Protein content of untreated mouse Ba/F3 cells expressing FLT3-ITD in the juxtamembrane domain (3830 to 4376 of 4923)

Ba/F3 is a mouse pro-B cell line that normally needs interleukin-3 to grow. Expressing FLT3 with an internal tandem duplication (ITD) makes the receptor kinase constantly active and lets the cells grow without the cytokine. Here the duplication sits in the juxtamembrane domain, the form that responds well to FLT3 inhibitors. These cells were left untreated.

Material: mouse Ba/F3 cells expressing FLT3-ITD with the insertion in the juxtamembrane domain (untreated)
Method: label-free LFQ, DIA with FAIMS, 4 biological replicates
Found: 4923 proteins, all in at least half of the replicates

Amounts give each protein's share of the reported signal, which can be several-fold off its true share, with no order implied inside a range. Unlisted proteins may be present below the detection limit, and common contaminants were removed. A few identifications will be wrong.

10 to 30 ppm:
gene	name
2700097O09Rik	RIKEN cDNA 2700097O09 gene
Aak1	AP2-associated protein kinase 1
Abcb8	Mitochondrial potassium channel ATP-binding subunit
Abcc4	ATP-binding cassette sub-family C member 4
Acad10	Acyl-CoA dehydrogenase family member 10
Adar	Double-stranded RNA-specific adenosine deaminase
Akap11	A kinase anchor protein 11
Alg5	Dolichyl-phosphate beta-glucosyltransferase
Alkbh8	tRNA (carboxymethyluridine(34)-5-O)-methyltransferase ALKBH8
Aplf	Aprataxin and PNK-like factor
Arap1	Arf-GAP with Rho-GAP domain, ANK repeat and PH domain-containing protein 1
Arb2a	Cotranscriptional regulator ARB2A
Arfgap1	ADP-ribosylation factor GTPase-activating protein 1
Arhgap10	Rho GTPase-activating protein 10
Arhgap9	Rho GTPase activating protein 9
Atad5	ATPase family AAA domain-containing protein 5
Atg16l1	Autophagy-related protein 16-1
Bckdk	Branched-chain alpha-ketoacid dehydrogenase kinase
Bcl7c	B-cell CLL/lymphoma 7 protein family member C
Bloc1s6	Biogenesis of lysosome-related organelles complex 1 subunit 6
Brat1	Integrator complex assembly factor BRAT1
Brox	BRO1 domain-containing protein BROX
Bst2	Bone marrow stromal antigen 2
Cab39l	Calcium-binding protein 39-like
Ccdc186	Coiled-coil domain-containing protein 186
Ccdc88a	Girdin
Ccdc97	Coiled-coil domain-containing protein 97
Cdk2ap1/Cdk2ap2	Cyclin-dependent kinase 2-associated protein 1
Cdk8	Cyclin-dependent kinase 8
Cemip2	Cell surface hyaluronidase
Cenpc	Centromere protein C
Ciao2a	Cytosolic iron-sulfur assembly component 2A
Clec2d	C-type lectin domain family 2 member D
Clip2	CAP-Gly domain-containing linker protein 2
Cnn2	Calponin-2
Cnot6l	CCR4-NOT transcription complex subunit 6-like
Commd7	COMM domain-containing protein 7
Coq8b	Atypical kinase COQ8B, mitochondrial
Cstf2t	Cleavage stimulation factor subunit 2 tau variant
Cwc25	Pre-mRNA-splicing factor CWC25 homolog
D2hgdh	D-2-hydroxyglutarate dehydrogenase, mitochondrial
Daxx	Death domain-associated protein 6
Dctd	Deoxycytidylate deaminase
Dctn4	Dynactin subunit 4
Dcxr	L-xylulose reductase
Ddb2	DNA damage-binding protein 2
Ddx11	ATP-dependent DNA helicase DDX11
Dennd10	DENN domain-containing protein 10
Dhrs11	Dehydrogenase/reductase SDR family member 11
Dhx34	Probable ATP-dependent RNA helicase DHX34
Dus1l	tRNA-dihydrouridine(16/17) synthase [NAD(P)(+)]-like
Ecsit	Evolutionarily conserved signaling intermediate in Toll pathway, mitochondrial
Ensa	Alpha-endosulfine
Entpd5	Ectonucleoside triphosphate diphosphohydrolase 5
Ep400	E1A-binding protein p400
Ercc1	DNA excision repair protein ERCC-1
Ercc2	General transcription and DNA repair factor IIH helicase subunit XPD
Eurl	Protein EURL homolog
Eya3	Protein phosphatase EYA3
Fam20b	Glycosaminoglycan xylosylkinase
Fam83h	Protein FAM83H
Flad1	FAD synthase
Flot1	Flotillin-1
Fnta	Protein farnesyltransferase/geranylgeranyltransferase type-1 subunit alpha
Foxk2	Forkhead box protein K2
Gabpb2	GA-binding protein subunit beta-2
Gadd45gip1	Large ribosomal subunit protein mL64
Gimap1	GTPase IMAP family member 1
Gpr107	Protein GPR107
Gpsm1	G-protein-signaling modulator 1
Gripap1	GRIP1-associated protein 1
Gtf3c3	General transcription factor IIIC, polypeptide 3
Haghl	Hydroxyacylglutathione hydrolase-like protein
Haus7	HAUS augmin-like complex subunit 7
Hdac6	Protein deacetylase HDAC6
Hddc3	Guanosine-3',5'-bis(diphosphate) 3'-pyrophosphohydrolase MESH1
Hjurp	Holliday junction recognition protein
Hmces	Abasic site processing protein HMCES
Hmgcl	Hydroxymethylglutaryl-CoA lyase, mitochondrial
Il16	Pro-interleukin-16
Ints8	Integrator complex subunit 8
Itch	E3 ubiquitin-protein ligase Itchy
Jmjd1c	Probable JmjC domain-containing histone demethylation protein 2C
Kdm5c	Lysine-specific demethylase 5C
Kdm8	Bifunctional peptidase and arginyl-hydroxylase JMJD5
Kiaa2013	Uncharacterized protein KIAA2013
Kif14	Kinesin-like protein KIF14
Knop1	Lysine-rich nucleolar protein 1
Ldlr	Low-density lipoprotein receptor
Limd1	LIM domain-containing protein 1
Limk2	LIM domain kinase 2
Lpin2	Phosphatidate phosphatase LPIN2
Maip1	m-AAA protease-interacting protein 1, mitochondrial
Map1lc3b/Map1lc3a	Microtubule-associated protein 1 light chain 3 beta
Mars2	Methionine--tRNA ligase, mitochondrial
Mcf2l	Guanine nucleotide exchange factor DBS
Mcm3ap	Germinal-center associated nuclear protein
Mecp2	Methyl-CpG-binding protein 2
Med15	Mediator of RNA polymerase II transcription subunit 15
Med16	Mediator of RNA polymerase II transcription subunit 16
Med30	Mediator of RNA polymerase II transcription subunit 30
Mettl6	tRNA N(3)-cytidine methyltransferase METTL6
Mga	MAX gene-associated protein
Mllt10	Protein AF-10
Mmab	Corrinoid adenosyltransferase MMAB
Mocs3	Adenylyltransferase and sulfurtransferase MOCS3
Mrpl24	Large ribosomal subunit protein uL24m
Mrpl4	Large ribosomal subunit protein uL4m
Mt1	Metallothionein-1
Mtatp6	ATP synthase F(0) complex subunit a
Mtf2	Metal-response element-binding transcription factor 2
Mtfr1l	Mitochondrial fission regulator 1-like
Mto1	5-taurinomethyluridine-[tRNA] synthase subunit MTO1, mitochondrial
Mvd	Diphosphomevalonate decarboxylase
Myb	Transcriptional activator Myb
Naf1	H/ACA ribonucleoprotein complex non-core subunit NAF1
Nanp	N-acylneuraminate-9-phosphatase
Ncf4	Neutrophil cytosol factor 4
Ndufaf1	Complex I intermediate-associated protein 30, mitochondrial
Ndufc2	NADH dehydrogenase [ubiquinone] 1 subunit C2
Ndufs8	NADH dehydrogenase [ubiquinone] iron-sulfur protein 8, mitochondrial
Necap2	Adaptin ear-binding coat-associated protein 2
Nedd1	Protein NEDD1
Nfix	Nuclear factor 1 X-type
Nr2c2ap	Nuclear receptor 2C2-associated protein
Nsmaf	Protein FAN
Nuf2	Kinetochore protein Nuf2
Ogfod1	Prolyl 3-hydroxylase OGFOD1
Opa3	Optic atrophy 3 protein homolog
Optn	Optineurin
Osbpl2	Oxysterol-binding protein-related protein 2
Oxsm	3-oxoacyl-[acyl-carrier-protein] synthase, mitochondrial
P3h1	Prolyl 3-hydroxylase 1
Pde4a	3',5'-cyclic-AMP phosphodiesterase 4A
Pecr	Peroxisomal trans-2-enoyl-CoA reductase
Pfdn4	Prefoldin subunit 4
Pgghg	Protein-glucosylgalactosylhydroxylysine glucosidase
Pggt1b	Geranylgeranyl transferase type-1 subunit beta
Phaf1	Phagosome assembly factor 1
Pikfyve	1-phosphatidylinositol 3-phosphate 5-kinase
Pisd	Phosphatidylserine decarboxylase proenzyme, mitochondrial
Pitpnc1	Cytoplasmic phosphatidylinositol transfer protein 1
Plcl2	Inactive phospholipase C-like protein 2
Pnpo	Pyridoxine-5'-phosphate oxidase
Polr3d	DNA-directed RNA polymerase III subunit RPC4
Pon2	Serum paraoxonase/arylesterase 2
Pop7	Ribonuclease P protein subunit p20
Ppox	Protoporphyrinogen oxidase
Prkaa1	5'-AMP-activated protein kinase catalytic subunit alpha-1
Prkci	Protein kinase C iota type
Psmc3ip	Homologous-pairing protein 2 homolog
Ptar1	Protein prenyltransferase alpha subunit repeat containing 1
Ptp4a2	Protein tyrosine phosphatase type IVA 2
Ptpra	Receptor-type tyrosine-protein phosphatase alpha
Ptrhd1	Putative peptidyl-tRNA hydrolase PTRHD1
Rab11fip1	Rab11 family-interacting protein 1
Rad18	E3 ubiquitin-protein ligase RAD18
Rad54l2	Helicase ARIP4
Ralgapa2	Ral GTPase-activating protein subunit alpha-2
Rb1	Retinoblastoma-associated protein
Rb1cc1	RB1-inducible coiled-coil protein 1
Rbbp9	Serine hydrolase RBBP9
Rbm12b2/Rbm12b1	RNA-binding protein 12B-B
Rc3h1	Roquin-1
Reep6	Receptor expression-enhancing protein 6
Rfx1	MHC class II regulatory factor RFX1
Rhbdd1	Rhomboid-related protein 4
Rigi	Antiviral innate immune response receptor RIG-I
Riok1	Serine/threonine-protein kinase RIO1
Rmdn3	Regulator of microtubule dynamics protein 3
Rnf123	E3 ubiquitin-protein ligase RNF123
Sapcd2	Suppressor APC domain-containing protein 2
Scaper	S phase cyclin A-associated protein in the ER
Sco1	Protein SCO1 homolog, mitochondrial
Selenoh	Selenoprotein H
Sema4b	Semaphorin-4B
Setx	Probable helicase senataxin
Sike1	Suppressor of IKBKE 1
Sil1	Nucleotide exchange factor SIL1
Slc18a2	Synaptic vesicular amine transporter
Slc6a6	Sodium- and chloride-dependent taurine transporter
Smarca2	SWI/SNF-related matrix-associated actin-dependent regulator of chromatin subfamily A member 2
Snx7	Sorting nexin-7
Soat1	Sterol O-acyltransferase 1
Sort1	Sortilin
Sp1	Transcription factor Sp1
Spag5	Sperm-associated antigen 5
Spc25	Kinetochore protein Spc25
Srcap	Snf2-related CREBBP activator protein
Stfa3	Stefin-3
Stx16	Syntaxin-16
Stxbp1	Syntaxin-binding protein 1
Supt7l	STAGA complex 65 subunit gamma
Surf2	Surfeit locus protein 2
Szt2	KICSTOR complex protein SZT2
Tacc1	Transforming acidic coiled-coil-containing protein 1
Tada3	Transcriptional adapter 3
Taf7	Transcription initiation factor TFIID subunit 7
Taf9	Transcription initiation factor TFIID subunit 9
Tango6	Transport and Golgi organization protein 6 homolog
Taok2	Serine/threonine-protein kinase TAO2
Tarbp2	RISC-loading complex subunit TARBP2
Tbc1d10a	TBC1 domain family member 10A
Tbce	Tubulin-specific chaperone E
Tbl1xr1	F-box-like/WD repeat-containing protein TBL1XR1
Tcf20	Transcription factor 20
Tec	Tyrosine-protein kinase Tec
Tex2	Testis-expressed protein 2
Thap11	THAP domain-containing protein 11
Tigar	Fructose-2,6-bisphosphatase TIGAR
Tm9sf1	Transmembrane 9 superfamily member 1
Tmem115	Transmembrane protein 115
Tmt1a	Methyltransferase like 7A1
Tnrc6b	Trinucleotide repeat-containing gene 6B protein
Tor1a	Torsin-1A
Tpk1	Thiamine pyrophosphokinase 1
Traf3ip3	TRAF3-interacting JNK-activating modulator
Traf6	TNF receptor-associated factor 6
Trappc5	Trafficking protein particle complex subunit 5
Trappc6b	Trafficking protein particle complex subunit 6B
Tsr2	Pre-rRNA-processing protein TSR2 homolog
Txnrd3	Thioredoxin reductase 3
Ube2b	Ubiquitin-conjugating enzyme E2 B
Ube2q1	Ubiquitin-conjugating enzyme E2 Q1
Ubp1	Upstream-binding protein 1
Vps13d	Vacuolar protein sorting 13D
Wdr4	tRNA (guanine-N(7)-)-methyltransferase non-catalytic subunit WDR4
Wdr44	WD repeat-containing protein 44
Wipi2	WD repeat domain phosphoinositide-interacting protein 2
Wrnip1	ATPase WRNIP1
Wwox	WW domain-containing oxidoreductase
Zc3h7a	Zinc finger CCCH type containing 7 A
Zfc3h1	Zinc finger, C3H1-type containing
Zfp384	Zinc finger protein 384
Zfp512b	Zinc finger protein 512B
Zmiz1	Zinc finger MIZ domain-containing protein 1
Zmynd8	Zinc finger, MYND-type containing 8
Znf24	Zinc finger protein 24
Znf592	Zinc finger protein 592
Znrd2	Protein ZNRD2

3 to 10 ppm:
gene name	protein
Aar2	Protein AAR2 homolog
Abcd1	ATP-binding cassette sub-family D member 1
Abhd16a	Phosphatidylserine lipase ABHD16A
Acp2	Lysosomal acid phosphatase
Actr5	Actin-related protein 5
Adat1	tRNA-specific adenosine deaminase 1
Adck1	AarF domain-containing protein kinase 1
Ado	2-aminoethanethiol dioxygenase
Agap2	Arf-GAP with GTPase, ANK repeat and PH domain-containing protein 2
Akap10	A-kinase anchor protein 10, mitochondrial
Alg3	Dol-P-Man:Man(5)GlcNAc(2)-PP-Dol alpha-1,3-mannosyltransferase
Alkbh7	Alpha-ketoglutarate-dependent dioxygenase alkB homolog 7, mitochondrial
Apobec3	DNA dC->dU-editing enzyme APOBEC-3
Aptx	Aprataxin
Arhgap11a	Rho GTPase-activating protein 11A
Arid4a	AT-rich interactive domain-containing protein 4A
Arih2	E3 ubiquitin-protein ligase ARIH2
Arl6	ADP-ribosylation factor-like protein 6
Armh3	Armadillo-like helical domain-containing protein 3
Arnt	Aryl hydrocarbon receptor nuclear translocator
Arpc1a	Actin-related protein 2/3 complex subunit 1A
Arrdc1	Arrestin domain-containing protein 1
Asb6	Ankyrin repeat and SOCS box protein 6
Ass1	Argininosuccinate synthase
Atf7	Cyclic AMP-dependent transcription factor ATF-7
Atf7ip	Activating transcription factor 7-interacting protein 1
Atg5	Autophagy protein 5
Atp11a	Phospholipid-transporting ATPase IH
Avl9	Late secretory pathway protein AVL9 homolog
B3GNT2	N-acetyllactosaminide beta-1,3-N-acetylglucosaminyltransferase 2
Baz2b	Bromodomain adjacent to zinc finger domain protein 2B
Bcas3	BCAS3 microtubule associated cell migration factor
Bcs1l	Mitochondrial chaperone BCS1
Bicd1	Protein bicaudal D homolog 1
Blm	RecQ-like DNA helicase BLM
Bloc1s4	Biogenesis of lysosome-related organelles complex 1 subunit 4
Bloc1s5	Biogenesis of lysosome-related organelles complex 1 subunit 5
Bnip2	BCL2/adenovirus E1B 19 kDa protein-interacting protein 2
Bsdc1	BSD domain-containing protein 1
Bud13	BUD13 homolog
C1galt1	Glycoprotein-N-acetylgalactosamine 3-beta-galactosyltransferase 1
Ca12	Carbonic anhydrase 12
Cabin1	Calcineurin-binding protein cabin-1
Cactin	Splicing factor Cactin
Cacul1	CDK2-associated and cullin domain-containing protein 1
Camsap1	Calmodulin-regulated spectrin-associated protein 1
Ccdc102a	Coiled-coil domain-containing protein 102A
Ccdc51	Mitochondrial potassium channel
Cd82	CD82 antigen
Cdc27	Cell division cycle protein 27 homolog
Cdc37l1	Hsp90 co-chaperone Cdc37-like 1
Cdk5	Cyclin-dependent kinase 5
Cdkn1b	Cyclin-dependent kinase inhibitor 1B
Cdkn2d	Cyclin-dependent kinase 4 inhibitor D
Cep192	Centrosomal protein 192
Cept1	Choline/ethanolaminephosphotransferase 1
Chac2	Putative glutathione-specific gamma-glutamylcyclotransferase 2
Ciz1	CDKN1A interacting zinc finger protein 1
Cmip	C-Maf-inducing protein
Cnot7	CCR4-NOT transcription complex subunit 7
Crat	Carnitine O-acetyltransferase
Crtap	Cartilage-associated protein
Cryl1	Lambda-crystallin homolog
Csnk1g1	Casein kinase I isoform gamma-1
Cst3	Cystatin-C
Ctu1	Cytoplasmic tRNA 2-thiolation protein 1
Cutc	Copper homeostasis protein cutC homolog
Cyld	Ubiquitin carboxyl-terminal hydrolase CYLD
Czib	CXXC motif containing zinc binding protein
Dcaf5	DDB1- and CUL4-associated factor 5
Ddrgk1	DDRGK domain-containing protein 1
Derpc	Decreased expression in renal and prostate cancer protein
Dhrs13	Dehydrogenase/reductase SDR family member 13
Dhrsx	Polyprenol dehydrogenase
Dhx35	Probable ATP-dependent RNA helicase DHX35
Dmxl1	DmX-like protein 1
Dnajb12	DnaJ homolog subfamily B member 12
Dnajc17	DnaJ homolog subfamily C member 17
Dnmt3b	DNA (cytosine-5)-methyltransferase 3B
Dnttip1	Deoxynucleotidyltransferase terminal-interacting protein 1
Dph7	Diphthine methyltransferase
Edem3	ER degradation-enhancing alpha-mannosidase-like protein 3
Eeig2	EEIG family member 2
Engase	Cytosolic endo-beta-N-acetylglucosaminidase
Eral1	GTPase Era, mitochondrial
Erich1	Glutamate rich 1
Ess2	Ess-2 splicing factor
Etnk1	Ethanolamine kinase 1
F8a1	40-kDa huntingtin-associated protein
Fahd2a	Oxaloacetate tautomerase Fahd2a, mitochondrial
Fam193a	Protein FAM193A
Fam91a1	Protein FAM91A1
Fancd2	Fanconi anemia group D2 protein homolog
Fbxl8	F-box/LRR-repeat protein 8
Fcho2	F-BAR domain only protein 2
Fem1b	Protein fem-1 homolog B
Fgd3	FYVE, RhoGEF and PH domain-containing protein 3
Fhit	Bis(5'-adenosyl)-triphosphatase
Frmd8	FERM domain-containing protein 8
Galnt2	Polypeptide N-acetylgalactosaminyltransferase 2
Galnt6	Polypeptide N-acetylgalactosaminyltransferase 6
Galt	Galactose-1-phosphate uridylyltransferase
Gbp7	Guanylate-binding protein 7
Gins1	DNA replication complex GINS protein PSF1
Gins3	DNA replication complex GINS protein PSF3
Gins4	DNA replication complex GINS protein SLD5
Gls2	Glutaminase liver isoform, mitochondrial
Gmeb2	Glucocorticoid modulatory element-binding protein 2
Gon4l	GON-4-like protein
Gps2	G protein pathway suppressor 2
Guf1	Translation factor Guf1, mitochondrial
Guk1	Guanylate kinase
Hdac8	Histone deacetylase 8
Heatr5a	HEAT repeat-containing protein 5A
Hsdl2	Hydroxysteroid dehydrogenase-like protein 2
Ica1	Islet cell autoantigen 1
Icam1	Intercellular adhesion molecule 1
Idua	Alpha-L-iduronidase
Ifi35	Interferon-induced 35 kDa protein homolog
Ino80c	INO80 complex subunit C
Iqsec1	IQ motif and SEC7 domain-containing protein 1
Irgm1	Immunity-related GTPase family M protein 1
Itfg2	KICSTOR complex protein ITFG2
Itga6	Integrin alpha-6
Itprip	Inositol 1,4,5-trisphosphate receptor-interacting protein
Jagn1	Protein jagunal homolog 1
Kat5	Histone acetyltransferase KAT5
Kcmf1	E3 ubiquitin-protein ligase KCMF1
Khnyn	Protein KHNYN
Kyat1	Kynurenine--oxoglutarate transaminase 1
Lclat1	Lysocardiolipin acyltransferase 1
Lemd2	LEM domain-containing protein 2
Lipe	Hormone-sensitive lipase
Lpcat4	Lysophospholipid acyltransferase LPCAT4
Lpin1	Phosphatidate phosphatase LPIN1
Mad2l1bp	MAD2L1-binding protein
Mau2	MAU2 chromatid cohesion factor homolog
Mcee	Methylmalonyl-CoA epimerase, mitochondrial
Me1	NADP-dependent malic enzyme
Med4	Mediator of RNA polymerase II transcription subunit 4
Micall2	MICAL-like protein 2
Mnat1	CDK-activating kinase assembly factor MAT1
Mpdu1	Mannose-P-dolichol utilization defect 1 protein
Mrpl40	Large ribosomal subunit protein mL40
Mrps15	Small ribosomal subunit protein uS15m
Mt-Cyb	Cytochrome b
Mt2	Metallothionein-2
Mtbp	Mdm2-binding protein
Mthfsd	Methenyltetrahydrofolate synthase domain-containing protein
Mtmr2	Phosphatidylinositol-3,5-bisphosphate 3-phosphatase MTMR2
Mtmr9	Myotubularin-related protein 9
Mvk	Mevalonate kinase
Naa16	N-alpha-acetyltransferase 16, NatA auxiliary subunit
Nab2	NGFI-A-binding protein 2
Nacc1	Nucleus accumbens-associated protein 1
Naip2	Baculoviral IAP repeat-containing protein 1b
Narf	Nuclear prelamin A recognition factor
Nck2	Cytoplasmic protein NCK2
Ncoa1	Nuclear receptor coactivator 1
Ncoa2	Nuclear receptor coactivator 2
Ndufaf4	NADH dehydrogenase [ubiquinone] 1 alpha subcomplex assembly factor 4
Ndufb11	NADH dehydrogenase [ubiquinone] 1 beta subcomplex subunit 11, mitochondrial
Nepro	Nucleolus and neural progenitor protein
Nfatc1	Nuclear factor of activated T-cells, cytoplasmic 1
Nfkbib	NF-kappa-B inhibitor beta
Nfrkb	Nuclear factor related to kappa-B-binding protein
Nfxl1	Nuclear transcription factor, X-box binding-like 1
Niban1	Protein Niban 1
Nsd3	Histone-lysine N-methyltransferase NSD3
Nsl1	Kinetochore-associated protein NSL1 homolog
Nufip1	FMR1-interacting protein NUFIP1
Odr4	Protein odr-4 homolog
Orai1	Calcium release-activated calcium channel protein 1
Otud7b	OTU domain-containing protein 7B
Oxnad1	Oxidoreductase NAD-binding domain-containing protein 1
P2rx1	P2X purinoceptor 1
Pak4	Serine/threonine-protein kinase PAK 4
Pan2	PAN2-PAN3 deadenylation complex catalytic subunit Pan2
Parl	Presenilin-associated rhomboid-like protein, mitochondrial
Parp10	Protein mono-ADP-ribosyltransferase PARP10
Parp3	Protein mono-ADP-ribosyltransferase PARP3
Parp4	Protein mono-ADP-ribosyltransferase PARP4
Pdcd2	Programmed cell death protein 2
Pdss2	All trans-polyprenyl-diphosphate synthase PDSS2
Pgpep1	Pyroglutamyl-peptidase 1
Phf14	PHD finger protein 14
Pick1	PRKCA-binding protein
Pms2	Mismatch repair endonuclease PMS2
Polr3c	DNA-directed RNA polymerase III subunit RPC3
Polr3e	DNA-directed RNA polymerase III subunit RPC5
Pop4	Ribonuclease P protein subunit p29
Ppp1r13l	RelA-associated inhibitor
Prdm10	PR domain zinc finger protein 10
Prkag1	5'-AMP-activated protein kinase subunit gamma-1
Prorp	Mitochondrial ribonuclease P catalytic subunit
Pter	N-acetyltaurine hydrolase
Ptgr2	Prostaglandin reductase 2
Pts	6-pyruvoyl tetrahydrobiopterin synthase
Qrsl1	Glutamyl-tRNA(Gln) amidotransferase subunit A, mitochondrial
Rab11a	Ras-related protein Rab-11A
Rab5b	Ras-related protein Rab-5B
Rab9a	Ras-related protein Rab-9A
Rad54l	DNA repair and recombination protein RAD54-like
Rala	Ras-related protein Ral-A
Rasa2	Ras GTPase-activating protein 2
Rbm42	RNA-binding protein 42
Rcor2	REST corepressor 2
Repin1	DNA-binding protein REPIN1
Rex1bd	Required for excision 1-B domain-containing protein
Rgs14	Regulator of G-protein signaling 14
Rgs18	Regulator of G-protein signaling 18
Ring1	E3 ubiquitin-protein ligase RING1
Ripor2	Rho family-interacting cell polarization regulator 2
Rnf214	RING finger protein 214
Rpain	RPA-interacting protein
Rpp25l	Ribonuclease P protein subunit p25-like protein
Rprd1a	Regulation of nuclear pre-mRNA domain-containing protein 1A
Rps6kc1	Ribosomal protein S6 kinase delta-1
Rras	Ras-related protein R-Ras
Rreb1	Ras-responsive element-binding protein 1
Rufy1	RUN and FYVE domain-containing protein 1
Rusf1	RUS family member 1
Rxrb	Retinoic acid receptor RXR-beta
Samd1	Sterile alpha motif domain-containing protein 1
Sap30	Histone deacetylase complex subunit SAP30
Scaf11	SR-related CTD-associated factor 11
Scyl3	Protein-associating with the carboxyl-terminal domain of ezrin
Sdhd	Succinate dehydrogenase [ubiquinone] cytochrome b small subunit, mitochondrial
Sec62	Translocation protein SEC62
Setd3	Actin-histidine N-methyltransferase
Setdb1	Histone-lysine N-methyltransferase SETDB1
Sh3kbp1	SH3 domain-containing kinase-binding protein 1
Sin3b	Paired amphipathic helix protein Sin3b
Sipa1l3	Signal-induced proliferation-associated 1-like protein 3
Slc19a1	Reduced folate transporter
Slc19a2	Thiamine transporter 1
Slc27a4	Long-chain fatty acid transport protein 4
Slc35e1	Solute carrier family 35 member E1
Slc39a14	Metal cation symporter ZIP14
Slc39a6	Zinc transporter ZIP6
Slc44a2	Choline transporter-like protein 2
Smap2	Stromal membrane-associated protein 2
Smg7	Nonsense-mediated mRNA decay factor SMG7
Smg9	Nonsense-mediated mRNA decay factor SMG9
Smug1	Single-strand selective monofunctional uracil DNA glycosylase
Snx17	Sorting nexin-17
Spin1	Spindlin-1
Spryd4	SPRY domain-containing protein 4
Spryd7	SPRY domain-containing protein 7
Spty2d1	Protein SPT2 homolog
Srpk2	SRSF protein kinase 2
Ss18	Protein SSXT
Ssh2	Protein phosphatase Slingshot homolog 2
Ssh3	Protein phosphatase Slingshot homolog 3
Ssna1	Microtubule nucleation factor SSNA1
St7	Suppressor of tumorigenicity 7 protein
Stambp	STAM-binding protein
Stard4	StAR-related lipid transfer protein 4
Sumf1	Formylglycine-generating enzyme
Tada1	Transcriptional adapter 1
Taf1	Transcription initiation factor TFIID subunit 1
Taf12	Transcription initiation factor TFIID subunit 12
Tbc1d23	TBC1 domain family member 23
Tbc1d2b	TBC1 domain family member 2B
Tbc1d4	TBC1 domain family member 4
Tbcc	Tubulin-specific chaperone C
Tep1	Telomerase protein component 1
Terf2ip	Telomeric repeat-binding factor 2-interacting protein 1
Tfe3	Transcription factor E3
Tfeb	Transcription factor EB
Tmco6	Transmembrane and coiled-coil domain-containing protein 6
Tmem131	Transmembrane protein 131
Tmem254	Transmembrane protein 254
Tmf1	TATA element modulatory factor
Tomm5	Mitochondrial import receptor subunit TOM5 homolog
Trappc1	Trafficking protein particle complex subunit 1
Trappc13	Trafficking protein particle complex subunit 13
Trim27	Zinc finger protein RFP
Trit1	tRNA dimethylallyltransferase
Tsen15	tRNA-splicing endonuclease subunit Sen15
Tsen34	tRNA-splicing endonuclease subunit Sen34
Tspan8	Tetraspanin-8
Txlng	Gamma-taxilin
Ubac1	Ubiquitin-associated domain-containing protein 1
Unk	RING finger protein unkempt homolog
Uqcc5	Ubiquinol-cytochrome c reductase complex assembly factor 5
Usp28	Ubiquitin carboxyl-terminal hydrolase 28
Usp45	Ubiquitin carboxyl-terminal hydrolase 45
Utp23	rRNA-processing protein UTP23 homolog
Vrk2	Serine/threonine-protein kinase VRK2
Washc3	WASH complex subunit 3
Wbp2	WW domain-binding protein 2
Wdfy1	WD repeat and FYVE domain-containing protein 1
Wdr45	WD repeat domain phosphoinositide-interacting protein 4
Wdr62	WD repeat-containing protein 62
Wdtc1	WD and tetratricopeptide repeats protein 1
Wrn	Bifunctional 3'-5' exonuclease/ATP-dependent helicase WRN
Xpnpep3	Xaa-Pro aminopeptidase 3
Yeats4	YEATS domain-containing protein 4
Zdhhc6	Palmitoyltransferase ZDHHC6
Zfand6	AN1-type zinc finger protein 6
Zfp292	Zinc finger protein 292
Zfp62	Zinc finger protein 62
Zmym1	Zinc finger, MYM domain containing 1
Znf131	Zinc finger protein 131
Znf451	E3 SUMO-protein ligase ZNF451
Znf609	Zinc finger protein 609